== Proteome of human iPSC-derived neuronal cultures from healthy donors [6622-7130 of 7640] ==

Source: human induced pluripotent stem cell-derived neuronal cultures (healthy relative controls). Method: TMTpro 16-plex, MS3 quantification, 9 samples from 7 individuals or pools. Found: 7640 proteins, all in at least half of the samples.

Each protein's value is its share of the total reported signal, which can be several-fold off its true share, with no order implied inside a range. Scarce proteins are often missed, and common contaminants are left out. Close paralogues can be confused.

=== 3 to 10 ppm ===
Kynurenine/alpha-aminoadipate aminotransferase, mitochondrial (AADAT); ATP-binding cassette sub-family B member 10, mitochondrial (ABCB10); Activator of basal transcription 1 (ABT1); Actin maturation protease (ACTMAP); Activin receptor type-2B (ACVR2B); Acylphosphatase-2 (ACYP2); tRNA-specific adenosine deaminase 1 (ADAT1); Adenylate cyclase type 6 (ADCY6); Adhesion G protein-coupled receptor B3 (ADGRB3); Arf-GAP domain and FG repeat-containing protein 2 (AGFG2); Type-1 angiotensin II receptor-associated protein (AGTRAP); AFG2-interacting ribosome maturation factor (AIRIM); A-kinase anchor protein 6 (AKAP6).
Dol-P-Glc:Glc(2)Man(9)GlcNAc(2)-PP-Dol alpha-1,2-glucosyltransferase (ALG10); Nucleic acid dioxygenase ALKBH1 (ALKBH1); Alpha-ketoglutarate-dependent dioxygenase alkB homolog 4 (ALKBH4); E3 ubiquitin-protein ligase AMFR (AMFR); Anaphase-promoting complex subunit 13 (ANAPC13); Angiopoietin-related protein 2 (ANGPTL2); Ankyrin repeat and IBR domain-containing protein 1 (ANKIB1); Ankyrin repeat domain-containing protein 16 (ANKRD16); Anosmin-1 (ANOS1); Annexin A3 (ANXA3); AP-4 complex subunit mu-1 (AP4M1); Brefeldin A-inhibited guanine nucleotide-exchange protein 3 (ARFGEF3); ADP-ribosylation factor-related protein 1 (ARFRP1).
Rho GTPase-activating protein 23 (ARHGAP23); ADP-ribosylation factor-like protein 5B (ARL5B); Ankyrin repeat and SOCS box protein 3 (ASB3); Putative Polycomb group protein ASXL3 (ASXL3); Cyclic AMP-dependent transcription factor ATF-6 alpha (ATF6); Autophagy-related protein 101 (ATG101); Ubiquitin-like protein ATG12 (ATG12); Autophagy-related protein 2 homolog A (ATG2A); Polyamine-transporting ATPase 13A2 (ATP13A2); Plasma membrane calcium-transporting ATPase 2 (ATP2B2); Ataxin-1-like (ATXN1L); Bublin coiled-coil protein (BBLN); BBSome complex member BBS4 (BBS4).
Protein PTHB1 (BBS9); Breast cancer anti-estrogen resistance protein 3 (BCAR3); BEN domain-containing protein 7 (BEND7); BH3-interacting domain death agonist (BID); RecQ-like DNA helicase BLM (BLM); Biogenesis of lysosome-related organelles complex 1 subunit 3 (BLOC1S3); Biogenesis of lysosome-related organelles complex 1 subunit 4 (BLOC1S4); Bridge-like lipid transfer protein family member 1 (BLTP1); Polycomb complex protein BMI-1 (BMI1); Bone morphogenetic protein receptor type-1A (BMPR1A); BCL2/adenovirus E1B 19 kDa protein-interacting protein 3 (BNIP3); Brother of CDO (BOC); Breast cancer metastasis-suppressor 1 (BRMS1).
UPF0235 protein C15orf40 (C15orf40); Uncharacterized protein C1orf226 (C1orf226); C1q-related factor (C1QL1); Complement C1q tumor necrosis factor-related protein 4 (C1QTNF4); Uncharacterized protein C6orf47 (C6orf47); Voltage-dependent L-type calcium channel subunit beta-3 (CACNB3); Calpain-15 (CAPN15); Capping protein, Arp2/3 and myosin-I linker protein 2 (CARMIL2); Caspase-9 (CASP9); Cerebellin-1 (CBLN1); Coiled-coil domain-containing protein 186 (CCDC186); Coiled-coil domain-containing protein 71 (CCDC71); Cerebral cavernous malformations 2 protein (CCM2).
CCN family member 2 (CCN2); Cyclin-A2 (CCNA2); G1/S-specific cyclin-D1 (CCND1); Cyclin-H (CCNH); Cadherin-4 (CDH4); Cell death-inducing p53-target protein 1 (CDIP1); Mitochondrial tRNA methylthiotransferase CDK5RAP1 (CDK5RAP1); CUGBP Elav-like family member 4 (CELF4); Centrosomal protein of 128 kDa (CEP128); Centrosomal protein of 55 kDa (CEP55); Ceramide synthase 5 (CERS5); Cocaine esterase (CES2); Cilia- and flagella-associated protein 410 (CFAP410).
Cilia- and flagella-associated protein 418 (CFAP418); Small ribosomal subunit protein mS37 (CHCHD1); Serine/threonine-protein kinase Chk1 (CHEK1); Beta-chimaerin (CHN2); Chondroitin sulfate synthase 2 (CHPF); Carbohydrate sulfotransferase 12 (CHST12); Chromosome transmission fidelity protein 18 homolog (CHTF18); Cytosolic iron-sulfur assembly component 2A (CIAO2A); CBY1-interacting BAR domain-containing protein 1 (CIBAR1); Protein capicua homolog (CIC); Creatine kinase M-type (CKM); Cyclin-dependent kinases regulatory subunit 1 (CKS1B); Cyclin-dependent kinases regulatory subunit 2 (CKS2).
Dual specificity protein kinase CLK1 (CLK1); Dual specificity protein kinase CLK2 (CLK2); Cx9C motif-containing protein 4 (CMC4); Calponin-1 (CNN1); Collagen alpha-1(XVIII) chain (COL18A1); Collagen alpha-1(V) chain (COL5A1); Collagen alpha-2(VI) chain (COL6A2); COMM domain-containing protein 2 (COMMD2); COMM domain-containing protein 4 (COMMD4); Coordinator of PRMT5 and differentiation stimulator (COPRS); NADPH-dependent 3-demethoxyubiquinone 3-hydroxylase, mitochondrial (COQ7); Cysteine-rich PDZ-binding protein (CRIPT); CREB-regulated transcription coactivator 2 (CRTC2).
Chondroitin sulfate proteoglycan 5 (CSPG5); Cystatin-C (CST3); Cullin-9 (CUL9); Copper homeostasis protein cutC homolog (CUTC); C-X-C chemokine receptor type 4 (CXCR4); Cytochrome P450 2U1 (CYP2U1); Dachshund homolog 2 (DACH2); DAZ-associated protein 2 (DAZAP2); Dysbindin domain-containing protein 1 (DBNDD1); DDB1- and CUL4-associated factor 10 (DCAF10); DDB1- and CUL4-associated factor 15 (DCAF15); DET1 homolog (DET1); Polyprenol dehydrogenase (DHRSX).
Probable ATP-dependent RNA helicase DHX34 (DHX34); Divergent protein kinase domain 1B (DIPK1B); Protein dispatched homolog 2 (DISP2); Dixin (DIXDC1); Dickkopf-related protein 3 (DKK3); Dynein axonemal assembly factor 9 (DNAAF9); Dynein axonemal light chain 4 (DNAL4); Histone-lysine N-methyltransferase, H3 lysine-79 specific (DOT1L); Dipeptidyl peptidase 8 (DPP8); Probable C-mannosyltransferase DPY19L4 (DPY19L4); Protein dpy-30 homolog (DPY30); Sister chromatid cohesion protein DCC1 (DSCC1); tRNA-dihydrouridine(16/17) synthase [NAD(P)(+)]-like (DUS1L).
Putative segment polarity protein dishevelled homolog DVL1P1 (DVL1P1); Transcription factor E2F5 (E2F5); ELL-associated factor 1 (EAF1); Receptor-binding cancer antigen expressed on SiSo cells (EBAG9); Transcription factor COE2 (EBF2); Enoyl-CoA hydratase domain-containing protein 3, mitochondrial (ECHDC3); Protein ECT2 (ECT2); EEF1A lysine methyltransferase 1 (EEF1AKMT1); Embryonal Fyn-associated substrate (EFS); Eukaryotic translation initiation factor 1A, Y-chromosomal (EIF1AY); Eukaryotic translation initiation factor 2-alpha kinase 1 (EIF2AK1); Eukaryotic translation initiation factor 4E type 3 (EIF4E3); Very long chain fatty acid elongase 4 (ELOVL4).
Elongator complex protein 5 (ELP5); Ectoderm-neural cortex protein 1 (ENC1); Ectonucleoside triphosphate diphosphohydrolase 4 (ENTPD4); ERC protein 2 (ERC2); ETS domain-containing transcription factor ERF (ERF); Transcription factor ETV6 (ETV6); Oxaloacetate tautomerase FAHD2B, mitochondrial (FAHD2B); Protein FAM110B (FAM110B); Protein FAM131B (FAM131B); Protein FAM168A (FAM168A); Protein FAM204A (FAM204A); Protein FAM210B, mitochondrial (FAM210B); Protein FAM76A (FAM76A).
Protein FAM89A (FAM89A); Protein FAM8A1 (FAM8A1); Protein FAM98C (FAM98C); Fibrosin-1-like protein (FBRSL1); F-box/LRR-repeat protein 12 (FBXL12); F-box/LRR-repeat protein 16 (FBXL16); F-box only protein 28 (FBXO28); F-box only protein 42 (FBXO42); F-box/WD repeat-containing protein 8 (FBXW8); rRNA-processing protein FCF1 homolog (FCF1); F-BAR domain only protein 1 (FCHO1); FYVE, RhoGEF and PH domain-containing protein 6 (FGD6); FHF complex subunit HOOK-interacting protein 1B (FHIP1B).
FH1/FH2 domain-containing protein 1 (FHOD1); Fibronectin type III domain-containing protein 3B (FNDC3B); Forkhead box protein J3 (FOXJ3); Folylpolyglutamate synthase, mitochondrial (FPGS); Fibroblast growth factor receptor substrate 2 (FRS2); Tissue alpha-L-fucosidase (FUCA1); Glucose-6-phosphatase 3 (G6PC3); N-acetylgalactosamine kinase (GALK2); GRB2-associated and regulator of MAPK protein 2 (GAREM2); Growth arrest-specific protein 6 (GAS6); Growth/differentiation factor 11 (GDF11); FAD-linked sulfhydryl oxidase ALR (GFER); GH3 domain-containing protein (GHDC).
Glucose-induced degradation protein 4 homolog (GID4); N-acetylglucosamine-1-phosphotransferase subunit gamma (GNPTG); GON-4-like protein (GON4L); RAB6-interacting golgin (GORAB); Vasculin (GPBP1); GPN-loop GTPase 2 (GPN2); GPN-loop GTPase 3 (GPN3); G-protein-signaling modulator 2 (GPSM2); Gremlin-2 (GREM2); Glutamate receptor 4 (GRIA4); Glutathione S-transferase theta-1 (GSTT1); General transcription factor IIH subunit 5 (GTF2H5); General transcription factor II-I repeat domain-containing protein 1 (GTF2IRD1).
General transcription factor 3C polypeptide 6 (GTF3C6); Glucoside xylosyltransferase 1 (GXYLT1); GDNF-inducible zinc finger protein 1 (GZF1); Histone H2A type 2-C (H2AC20); Histone H2A type 3 (H2AC25); Histone H2B type 3-B (H2BC26); Highly divergent homeobox (HDX); HLA class I histocompatibility antigen, A alpha chain (HLA-A); Histamine N-methyltransferase (HNMT); Homeobox protein Hox-A2 (HOXA2); Homeobox protein Hox-B4 (HOXB4); Homeobox protein Hox-B9 (HOXB9); BLOC-3 complex member HPS4 (HPS4).
BLOC-2 complex member HPS6 (HPS6); Putative hydroxypyruvate isomerase (HYI); Integrator complex subunit 6-like (INTS6L); Insulin receptor substrate 1 (IRS1); Iroquois-class homeodomain protein IRX-5 (IRX5); Inositol-tetrakisphosphate 1-kinase (ITPK1); Protein Jumonji (JARID2); Kelch repeat and BTB domain-containing protein 7 (KBTBD7); E3 ubiquitin-protein ligase KCMF1 (KCMF1); Small conductance calcium-activated potassium channel protein 3 (KCNN3); BTB/POZ domain-containing adapter for CUL3-mediated RhoA degradation protein 3 (KCTD10); BTB/POZ domain-containing protein KCTD21 (KCTD21); BTB/POZ domain-containing protein KCTD3 (KCTD3).
Protein KHNYN (KHNYN); Uncharacterized protein KIAA1958 (KIAA1958); Kinesin-like protein KIF26B (KIF26B); Kelch-like protein 13 (KLHL13); Kelch-like protein 18 (KLHL18); Kelch-like protein 29 (KLHL29); Histone-lysine N-methyltransferase 2C (KMT2C); Krev interaction trapped protein 1 (KRIT1); Keratin, type I cytoskeletal 18 (KRT18); KxDL motif-containing protein 1 (KXD1); Serine/threonine-protein kinase LATS1 (LATS1); LETM1 domain-containing protein 1 (LETMD1); Beta-1,3-N-acetylglucosaminyltransferase lunatic fringe (LFNG).
Galectin-3 (LGALS3); Phosphatidate phosphatase LPIN2 (LPIN2); Leucine-rich repeats and immunoglobulin-like domains protein 2 (LRIG2); Low-density lipoprotein receptor-related protein 4 (LRP4); Leucine-rich repeat-containing protein 42 (LRRC42); Leucine-zipper-like transcriptional regulator 1 (LZTR1); Mitochondrial assembly of ribosomal large subunit protein 1 (MALSU1); Mastermind-like protein 1 (MAML1); Epididymis-specific alpha-mannosidase (MAN2B2); Glycoprotein endo-alpha-1,2-mannosidase-like protein (MANEAL); Dual specificity mitogen-activated protein kinase kinase 3 (MAP2K3); Induced myeloid leukemia cell differentiation protein Mcl-1 (MCL1); Male-enhanced antigen 1 (MEA1).
Mediator of RNA polymerase II transcription subunit 19 (MED19); Mediator of RNA polymerase II transcription subunit 31 (MED31); Multiple epidermal growth factor-like domains protein 8 (MEGF8); Homeobox protein Meis2 (MEIS2); Meteorin (METRN); 12S rRNA N(4)-cytidine methyltransferase METTL15 (METTL15); Malignant fibrous histiocytoma-amplified sequence 1 (MFHAS1); Molybdate-anion transporter (MFSD5); E3 ubiquitin-protein ligase MIB2 (MIB2); Calcium uptake protein 2, mitochondrial (MICU2); Helicase MOV-10 (MOV10); MRN complex-interacting protein (MRNIP); Large ribosomal subunit protein uL18m (MRPL18).
Small ribosomal subunit protein uS14m (MRPS14); Small ribosomal subunit protein uS3m (MRPS24); Myocardin-related transcription factor A (MRTFA); Myb/SANT-like DNA-binding domain-containing protein 4 (MSANTD4); MSL complex subunit 3B (MSL3B); 5-formyltetrahydrofolate cyclo-ligase (MTHFS); Myotubularin (MTM1); Phosphatidylinositol-3-phosphate phosphatase MTMR7 (MTMR7); Mitotic-spindle organizing protein 1 (MZT1); NEDD4-binding protein 2-like 2 (N4BP2L2); Next to BRCA1 gene 1 protein (NBR1); Protein NCBP2AS2 (NCBP2AS2); Nuclear receptor coactivator 6 (NCOA6).
E3 ubiquitin-protein ligase NEDD4 (NEDD4); Serine/threonine-protein kinase Nek1 (NEK1); Serine/threonine-protein kinase Nek4 (NEK4); Nuclear factor of activated T-cells, cytoplasmic 3 (NFATC3); NF-kappa-B inhibitor beta (NFKBIB); NF-kappa-B inhibitor-like protein 1 (NFKBIL1); Neuroligin-1 (NLGN1); Putative nucleoside diphosphate kinase (NME2P1); Nucleolar protein 3 (NOL3); Nucleolar MIF4G domain-containing protein 1 (NOM1); BOS complex subunit NOMO1 (NOMO1); BOS complex subunit NOMO3 (NOMO3); Carboxyl-terminal PDZ ligand of neuronal nitric oxide synthase protein (NOS1AP).
Neuritin (NRN1); Neurexin-3 (NRXN3); Protein FAN (NSMAF); Uridine diphosphate glucose pyrophosphatase NUDT14 (NUDT14); NTF2-related export protein 2 (NXT2); Noelin-2 (OLFM2); Optic atrophy 3 protein (OPA3); Oxysterol-binding protein-related protein 5 (OSBPL5); Prolyl 4-hydroxylase subunit alpha-2 (P4HA2); Phosphoprotein associated with glycosphingolipid-enriched microdomains 1 (PAG1); Paralemmin-3 (PALM3); Partitioning defective 6 homolog gamma (PARD6G); Paired box protein Pax-8 (PAX8).
Phenazine biosynthesis-like domain-containing protein (PBLD); Pterin-4-alpha-carbinolamine dehydratase (PCBD1); Protocadherin-1 (PCDH1); Programmed cell death protein 2-like (PDCD2L); Peptide deformylase, mitochondrial (PDF); PDZ domain-containing protein 4 (PDZD4); Peroxisomal membrane protein PEX13 (PEX13); 6-phosphofructo-2-kinase/fructose-2,6-bisphosphatase 3 (PFKFB3); CDP-diacylglycerol--glycerol-3-phosphate 3-phosphatidyltransferase, mitochondrial (PGS1); PHD finger protein 1 (PHF1); 5-phosphohydroxy-L-lysine phospho-lyase (PHYKPL); Phosphatidylinositol 4,5-bisphosphate 3-kinase catalytic subunit delta isoform (PIK3CD); cAMP-dependent protein kinase inhibitor beta (PKIB).
cAMP-dependent protein kinase inhibitor gamma (PKIG); Plakophilin-4 (PKP4); Pleckstrin homology domain-containing family J member 1 (PLEKHJ1); Plexin-D1 (PLXND1); Podocalyxin-like protein 2 (PODXL2); DNA-directed RNA polymerase II subunit GRINL1A (POLR2M); Protein O-mannosyl-transferase 2 (POMT2); Ribonuclease P protein subunit p20 (POP7); Inactive tyrosine-protein kinase PRAG1 (PRAG1); cGMP-dependent protein kinase 1 (PRKG1); Tyrosine-protein phosphatase non-receptor type 21 (PTPN21); Receptor-type tyrosine-protein phosphatase epsilon (PTPRE); Pentraxin-related protein PTX3 (PTX3).
Peroxisomal membrane protein 2 (PXMP2); 2-phosphoxylose phosphatase 1 (PXYLP1); Pyridine nucleotide-disulfide oxidoreductase domain-containing protein 1 (PYROXD1); Glutaminyl-peptide cyclotransferase-like protein (QPCTL); R3H domain-containing protein 2 (R3HDM2); Rab11 family-interacting protein 5 (RAB11FIP5); Ras-related protein Rab-15 (RAB15); Ras-associating and dilute domain-containing protein (RADIL); Ran guanine nucleotide release factor (RANGRF); Retinoic acid receptor alpha (RARA); RCC1 and BTB domain-containing protein 2 (RCBTB2); RCC1 domain-containing protein 1 (RCCD1); Reelin (RELN).
N-acylglucosamine 2-epimerase (RENBP); Man(5)GlcNAc(2)-PP-dolichol translocation protein RFT1 (RFT1); Regulatory factor X-associated protein (RFXAP); RANBP2-like and GRIP domain-containing protein 5/6 (RGPD5); Regulator of G-protein signaling 7 (RGS7); Antiviral innate immune response receptor RIG-I (RIGI); Ras and Rab interactor 2 (RIN2); Serine/threonine-protein kinase RIO1 (RIOK1); Receptor-interacting serine/threonine-protein kinase 1 (RIPK1); GTP-binding protein Rit1 (RIT1); E3 ubiquitin ligase RNF121 (RNF121); E3 ubiquitin-protein ligase RNFT2 (RNFT2); Ribosomal protein eL42-like (RPL36AL).
Mitochondrial mRNA pseudouridine synthase RPUSD3 (RPUSD3); Sphingosine 1-phosphate receptor 1 (S1PR1); SAC3 domain-containing protein 1 (SAC3D1); Sphingomyelin synthase-related protein 1 (SAMD8); SANT and BTB domain regulator of class switch recombination (SANBR); Secretory carrier-associated membrane protein 2 (SCAMP2); Sodium channel protein type 2 subunit alpha (SCN2A); Sodium channel protein type 3 subunit alpha (SCN3A); Transcriptional repressor scratch 1 (SCRT1); Signal peptide, CUB and EGF-like domain-containing protein 2 (SCUBE2); Protein-associating with the carboxyl-terminal domain of ezrin (SCYL3); Succinate dehydrogenase assembly factor 2, mitochondrial (SDHAF2); Vesicle-trafficking protein SEC22a (SEC22A).
Semaphorin-4D (SEMA4D); Sentrin-specific protease 5 (SENP5); Protein SERAC1 (SERAC1); SH3 and multiple ankyrin repeat domains protein 1 (SHANK1); SHC-transforming protein 1 (SHC1); SH2 domain-containing adapter protein F (SHF); Nucleotide exchange factor SIL1 (SIL1); Tyrosine-protein phosphatase non-receptor type substrate 1 (SIRPA); S-phase kinase-associated protein 2 (SKP2); Excitatory amino acid transporter 3 (SLC1A1); Brain mitochondrial carrier protein 1 (SLC25A14); Mitochondrial ornithine transporter 1 (SLC25A15); Mitochondrial 2-oxodicarboxylate carrier (SLC25A21).
Mitochondrial adenyl nucleotide antiporter SLC25A25 (SLC25A25); Mitochondrial basic amino acids transporter (SLC25A29); Solute carrier family 25 member 36 (SLC25A36); Sodium-independent sulfate anion transporter (SLC26A11); Proton myo-inositol cotransporter (SLC2A13); Zinc transporter 6 (SLC30A6); Zinc transporter 7 (SLC30A7); Zinc transporter ZIP11 (SLC39A11); Choline transporter-like protein 1 (SLC44A1); Solute carrier family 66 member 2 (SLC66A2); Sodium- and chloride-dependent glycine transporter 1 (SLC6A9); Synaptosomal-associated protein 47 (SNAP47); Synphilin-1 (SNCAIP).
Stannin (SNN); Snurportin-1 (SNUPN); Sorting nexin-19 (SNX19); Sorting nexin-24 (SNX24); Sorting nexin-33 (SNX33); Transcription factor SOX-21 (SOX21); Transcription factor SOX-4 (SOX4); Testican-2 (SPOCK2); Spondin-1 (SPON1); Sepiapterin reductase (SPR); Protein SREK1IP1 (SREK1IP1); Single-stranded DNA-binding protein 4 (SSBP4); Somatostatin (SST).
StAR-related lipid transfer protein 3 (STARD3); StAR-related lipid transfer protein 4 (STARD4); Stromal interaction molecule 2 (STIM2); Syntaxin-binding protein 4 (STXBP4); Extracellular sulfatase Sulf-2 (SULF2); Synaptotagmin-4 (SYT4); TGF-beta-activated kinase 1 and MAP3K7-binding protein 2 (TAB2); Transforming acidic coiled-coil-containing protein 1 (TACC1); Transcriptional adapter 1 (TADA1); Transcriptional adapter 2-alpha (TADA2A); TATA box-binding protein-associated factor RNA polymerase I subunit C (TAF1C); TBC1 domain family member 20 (TBC1D20); TBC1 domain family member 22B (TBC1D22B).
Transcription elongation factor, mitochondrial (TEFM); AP-4 complex accessory subunit Tepsin (TEPSIN); Methylcytosine dioxygenase TET3 (TET3); Transcription factor AP-2-alpha (TFAP2A); Transcription factor AP-4 (TFAP4); Transcription factor Dp-2 (TFDP2); Tigger transposable element-derived protein 2 (TIGD2); Mitochondrial import inner membrane translocase subunit Tim29 (TIMM29); TERF1-interacting nuclear factor 2 (TINF2); Tight junction-associated protein 1 (TJAP1); Thymidine kinase, cytosolic (TK1); Transmembrane protein 115 (TMEM115); Transmembrane protein 131-like (TMEM131L).
Transmembrane protein 14C (TMEM14C); Transmembrane protein 160 (TMEM160); Putative divalent cation/proton antiporter TMEM165 (TMEM165); Transmembrane protein 184B (TMEM184B); Transmembrane protein 222 (TMEM222); Protein O-mannosyl-transferase TMEM260 (TMEM260); Transmembrane protein 41A (TMEM41A); Transmembrane protein 50B (TMEM50B); Transmembrane protein 70, mitochondrial (TMEM70); Tonsoku-like protein (TONSL); TraB domain-containing protein (TRABD); Trafficking protein particle complex subunit 13 (TRAPPC13); Trafficking protein particle complex subunit 14 (TRAPPC14).
Transcriptional-regulating factor 1 (TRERF1); E3 ubiquitin-protein ligase TRIM21 (TRIM21); Tripartite motif-containing protein 59 (TRIM59); E3 ubiquitin-protein ligase TRIM65 (TRIM65); E3 ubiquitin-protein ligase TRIM68 (TRIM68); tRNA dimethylallyltransferase (TRIT1); Tetraspanin-11 (TSPAN11); Tetraspanin-13 (TSPAN13); Tetraspanin-18 (TSPAN18); Tetraspanin-3 (TSPAN3); Tau-tubulin kinase 2 (TTBK2); Tetratricopeptide repeat protein 14 (TTC14); Tetratricopeptide repeat protein 17 (TTC17).
Dual specificity protein kinase TTK (TTK); Tubulin alpha chain-like 3 (TUBAL3); Tubulin beta-1 chain (TUBB1); Gamma-tubulin complex component 5 (TUBGCP5); Tubby-related protein 3 (TULP3); Thioredoxin reductase 2, mitochondrial (TXNRD2); Ubiquitin-conjugating enzyme E2 E2 (UBE2E2); UDP-glucose:glycoprotein glucosyltransferase 2 (UGGT2); UL16-binding protein 3 (ULBP3); Uracil phosphoribosyltransferase homolog (UPRT); Ubiquitin carboxyl-terminal hydrolase 27 (USP27X); Ubiquitin carboxyl-terminal hydrolase 33 (USP33); Ubiquitin carboxyl-terminal hydrolase 35 (USP35).
Ubiquitin carboxyl-terminal hydrolase 46 (USP46); U3 small nucleolar RNA-associated protein 14 homolog C (UTP14C); Tubulinyl-Tyr carboxypeptidase 1 (VASH1); Very low-density lipoprotein receptor (VLDLR); Intermembrane lipid transfer protein VPS13B (VPS13B); Vacuolar protein sorting-associated protein 37D (VPS37D); WASH complex subunit 2C (WASHC2C); GATOR2 complex protein WDR24 (WDR24); WD repeat domain phosphoinositide-interacting protein 4 (WDR45); WAS/WASL-interacting protein family member 3 (WIPF3); WD repeat-containing protein WRAP73 (WRAP73); NEDD4-like E3 ubiquitin-protein ligase WWP1 (WWP1); YY1-associated factor 2 (YAF2).
Probable splicing factor YJU2B (YJU2B); Zinc finger and BTB domain-containing protein 17 (ZBTB17); Zinc finger and BTB domain-containing protein 5 (ZBTB5); Zinc finger CCCH-type antiviral protein 1-like (ZC3HAV1L); Zinc finger CCHC-type and RNA-binding motif-containing protein 1 (ZCRB1); Palmitoyltransferase ZDHHC6 (ZDHHC6); Protein zer-1 homolog (ZER1); Zinc fingers and homeoboxes protein 1 (ZHX1); Zinc finger matrin-type protein 3 (ZMAT3); Zinc finger protein 174 (ZNF174); Zinc finger protein 184 (ZNF184); Zinc finger protein 189 (ZNF189); Zinc finger protein 195 (ZNF195).
Zinc finger protein 273 (ZNF273); Zinc finger protein 277 (ZNF277); Zinc finger protein 286A (ZNF286A); Zinc finger protein 510 (ZNF510); Zinc finger protein 511 (ZNF511); Zinc finger protein 568 (ZNF568); Zinc finger protein 639 (ZNF639); Zinc finger protein 646 (ZNF646); Zinc finger protein 654 (ZNF654); Zinc finger protein 655 (ZNF655); Zinc finger protein 724 (ZNF724); Zinc finger protein 770 (ZNF770); Zinc finger HIT domain-containing protein 1 (ZNHIT1).
Box C/D snoRNA protein 1 (ZNHIT6); Outer kinetochore KNL1 complex subunit ZWINT (ZWINT).